FAD/NAD(P)-binding domain-containing protein (PA4170) in Pseudomonas aeruginosa

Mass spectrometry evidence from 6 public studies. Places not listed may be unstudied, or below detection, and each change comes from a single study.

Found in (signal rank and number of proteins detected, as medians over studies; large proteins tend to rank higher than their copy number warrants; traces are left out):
- cultured cells (Pseudomonas aeruginosa with Pseudomonas phage WCHPA-P1)  #1800 of 3400 (1 study)
- cultured cells  #2000 of 3300 (4 studies, 830 to 2800)
- cultured cells (Pseudomonas aeruginosa with Pseudomonas phage phiKZ)  #1800 of 2700 (1 study)

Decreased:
- oxaborole-resistant mutant 5 vs wild type — Pseudomonas aeruginosa cultured in LB medium to early stationary phase — 2.5-fold (n=4)
- oxaborole-resistant mutant 7 vs wild type — Pseudomonas aeruginosa cultured in LB medium to early stationary phase — 2.5-fold (n=4)
- oxaborole-resistant mutant 10 vs wild type — Pseudomonas aeruginosa cultured in LB medium to early stationary phase — 2.7-fold (n=4)
- oxaborole-resistant mutant 11 vs wild type — Pseudomonas aeruginosa cultured in LB medium to early stationary phase — 3.5-fold (n=4)